Title: 5'-AMP-activated protein kinase catalytic subunit alpha-1 (PRKAA1), Bos taurus [A0AAA9T3X0]

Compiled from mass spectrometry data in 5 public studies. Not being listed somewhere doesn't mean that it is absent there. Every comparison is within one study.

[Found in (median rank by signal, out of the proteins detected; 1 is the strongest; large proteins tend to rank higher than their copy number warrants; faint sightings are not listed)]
arcuate nucleus | #1500 of 4300 (1 study)
granulosa cells | #2000 of 4100 (1 study)
anterior pituitary | #2300 of 3800 (1 study)
myoblasts | #2700 of 4800 (1 study)
kidney | #3400 of 5200 (1 study)